Ubiquitin carboxyl-terminal hydrolase (USP14) in Sus scrofa

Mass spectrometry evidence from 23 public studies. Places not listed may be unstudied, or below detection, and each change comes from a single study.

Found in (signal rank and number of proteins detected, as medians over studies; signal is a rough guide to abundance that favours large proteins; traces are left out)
• endometrium [no. 180 of 5100 (1 study)]
• caudate nucleus [no. 460 of 5100 (1 study)]
• cerebral cortex [no. 480 of 4600 (1 study)]
• pancreatic ductal organoids [no. 720 of 8300 (1 study)]
• pituitary gland [no. 820 of 6400 (1 study)]
• pancreas [no. 990 of 6500 (2 studies, 430 to 1500)]
• longissimus dorsi muscle [no. 910 of 5100 (1 study)]
• lung [no. 860 of 4200 (2 studies, 830 to 880)]
• anterior pituitary cells [no. 1100 of 6400 (1 study)]
• granulosa cells [no. 760 of 3100 (1 study)]
• left atrium [no. 980 of 5200 (1 study)]
• stomach fundus [no. 670 of 2400 (1 study)]
• IPEC-J2 cells [no. 630 of 2000 (1 study)]
• right atrium [no. 1000 of 5200 (1 study)]
• peripheral blood mononuclear cells [no. 870 of 2800 (1 study)]
• left ventricle [no. 1200 of 5000 (1 study)]
• IPEC-J2 cells (Sus scrofa with Salmonella enterica) [no. 820 of 2100 (1 study)]
• right ventricle [no. 1300 of 5000 (1 study)]
• jejunum [no. 1100 of 3500 (1 study)]
• lung [no. 1300 of 4600 (1 study)]
• liver [no. 1500 of 5600 (1 study)]
• duodenum [no. 1200 of 3500 (1 study)]
• proximal colon [no. 1200 of 3500 (1 study)]
• oocytes [no. 880 of 1700 (1 study)]
• fermented sausage (Sus scrofa with Lactococcus lactis) [no. 940 of 1900 (1 study)]
• distal colon [no. 1300 of 3200 (1 study)]
• heart [no. 1100 of 2400 (1 study)]
• lung lower lobe [no. 1400 of 3200 (1 study)]
• airway leukocytes [no. 1200 of 2400 (1 study)]
• lung upper lobe [no. 1400 of 2900 (1 study)]
• kidney [no. 1500 of 3300 (1 study)]
• heart left ventricle [no. 1600 of 3500 (1 study)]
• stomach pylorus [no. 1500 of 3000 (1 study)]
• cecum [no. 1700 of 3500 (1 study)]
• ileum [no. 1800 of 3300 (1 study)]